## UDP-xylose

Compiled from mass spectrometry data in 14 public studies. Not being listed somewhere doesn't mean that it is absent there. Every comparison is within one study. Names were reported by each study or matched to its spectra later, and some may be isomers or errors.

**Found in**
cultured cells (Synechococcus elongatus); 3 studies
mother bulb (Corydalis yanhusuo); 1 study
son bulb (Corydalis yanhusuo); 1 study
cultured cells (Cryptococcus neoformans); 1 study
larva (Danio rerio); 1 study
fruit (Eriobotrya japonica); 1 study
fibroblasts (Homo sapiens); 1 study
A549 cells (Homo sapiens); 1 study
A549 cells (Homo sapiens with Rickettsia parkeri); 1 study
blood plasma (Mus musculus); 1 study
bone marrow-derived macrophages (Mus musculus); 1 study
liver (Mus musculus); 1 study
fruit (Prunus armeniaca); 1 study
cerebral cortex (Rattus norvegicus); 1 study

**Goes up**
Synechococcus elongatus PCC 11801 cells grown at 1% CO2; OgdA/SsaD succinate-producing strain vs wild type: 1.7x (n=3)
liver of adult male and female C57BL/6J mice; high-fat diet with 1.5% BHA vs high-fat diet alone: 3.2x (n=14)

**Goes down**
bone marrow-derived macrophages from mice, cultured with L929-conditioned medium; LPS priming and ATP stimulation vs untreated: 14x (n=4)
Cryptococcus neoformans H99 cells grown in liquid culture; 20 mM phosphate vs low phosphate, both iron-replete, 6 h: 2x (n=4)
Cryptococcus neoformans H99 cells grown in liquid culture; 20 mM phosphate vs low phosphate, both low-iron, 6 h: 2.5x (n=4)
mother bulbs of field-grown Corydalis yanhusuo; maturity period vs expansion period: 2.4x (n=3)
son bulbs of field-grown Corydalis yanhusuo; maturity period vs expansion period: 2.6x (n=3)